## Aedes aegypti RpS6 (Small ribosomal subunit protein eS6)

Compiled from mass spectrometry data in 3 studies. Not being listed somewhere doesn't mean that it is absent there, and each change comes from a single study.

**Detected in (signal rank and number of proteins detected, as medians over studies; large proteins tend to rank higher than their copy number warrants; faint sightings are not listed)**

  midgut	no. 150 of 2900 (1 study)
  embryo (Aedes aegypti with Wolbachia pipientis)	no. 300 of 1000 (1 study)
  testis (Aedes aegypti with Wolbachia pipientis)	no. 670 of 2400 (1 study)
  hemolymph	no. 700 of 1100 (1 study)